== FTN_0046, Uncharacterized protein in Francisella tularensis ==

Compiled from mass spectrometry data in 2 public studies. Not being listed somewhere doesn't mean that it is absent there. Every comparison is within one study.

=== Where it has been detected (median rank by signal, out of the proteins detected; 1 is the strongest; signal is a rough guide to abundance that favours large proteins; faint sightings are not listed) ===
cultured cells; rank 710 of 1300 (1 study)

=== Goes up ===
lpxL null mutant vs wild type, both at 21 °C [membrane-enriched fraction of Francisella tularensis subsp. novicida U112 cultures]: 2.4x (n=3)

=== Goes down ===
lpxD1 null mutant vs wild type, both at 25 °C [membrane-enriched fraction of Francisella tularensis subsp. novicida U112 cultures]: 3.6x (n=3)